Title: Plasmodium falciparum PF3D7_0807000, YEATS domain-containing protein, putative

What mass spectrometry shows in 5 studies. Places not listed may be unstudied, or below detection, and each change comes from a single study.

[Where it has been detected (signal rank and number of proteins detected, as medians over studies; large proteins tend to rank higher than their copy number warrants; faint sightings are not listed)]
cultured cells (Plasmodium falciparum with Homo sapiens)  no. 1000 of 2500 (1 study)
cultured cells  no. 1800 of 3800 (2 studies, 1600 to 2000)
asexual blood stage (Plasmodium falciparum with Homo sapiens)  no. 2400 of 5900 (1 study)
gametocytes  no. 2600 of 4700 (1 study)

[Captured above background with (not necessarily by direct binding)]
PHD2-GFP pull-down vs control beads — GFP-trap pull-downs from nuclear extract of mixed-stage asexual Plasmodium falciparum 3D7 parasites — 6.1-fold (n=4)
PF3D7_0306100-GFP pull-down vs control beads — GFP-trap pull-downs from nuclear extract of mixed-stage asexual Plasmodium falciparum 3D7 parasites — 5.6-fold (n=4)
H2A.Z heptaacetylated peptide vs unmodified peptide — histone H2A.Z tail peptide pull-downs from nuclear extract of mixed-stage asexual Plasmodium falciparum 3D7 parasites — 2.5-fold (n=6)